**Rab3il1, Guanine nucleotide exchange factor for Rab-3A, Rattus norvegicus**

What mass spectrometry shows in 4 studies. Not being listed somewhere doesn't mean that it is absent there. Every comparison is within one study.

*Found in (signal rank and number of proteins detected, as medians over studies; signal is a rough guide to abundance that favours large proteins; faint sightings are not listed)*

- kidney tubules — rank 3900 of 5900 (1 study)
- primitive heart tube — rank 4600 of 7100 (1 study)
- heart primordium — rank 5000 of 7200 (1 study)
- INS-1E cells — rank 6100 of 10000 (1 study)

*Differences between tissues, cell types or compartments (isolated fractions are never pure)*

- Rattus norvegicus INS-1E cells | cytoplasm vs total lysate | 1.9-fold higher (n=3)

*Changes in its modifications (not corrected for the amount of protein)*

- S195 phosphorylation (Q99NH3): kidney of Wistar rats | cyclosporine A (3 days) vs saline vehicle | 1.5-fold higher (n=4)